== Large ribosomal subunit protein bL21m (MRPL21) in Bos taurus ==

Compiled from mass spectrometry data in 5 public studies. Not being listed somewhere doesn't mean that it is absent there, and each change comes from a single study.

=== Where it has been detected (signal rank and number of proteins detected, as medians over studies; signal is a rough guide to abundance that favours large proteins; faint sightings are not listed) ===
myoblasts; rank 610 of 4800 (1 study)
MDBK cells (Bos taurus with Caprine alphaherpesvirus 1); rank 1400 of 3100 (1 study)
MDBK cells; rank 1400 of 3100 (1 study)
granulosa cells; rank 2100 of 4100 (1 study)
kidney; rank 2900 of 5200 (1 study)

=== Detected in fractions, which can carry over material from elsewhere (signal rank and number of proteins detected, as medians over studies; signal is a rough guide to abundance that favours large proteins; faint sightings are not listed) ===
heart, mitochondria; rank 750 of 3500 (1 study)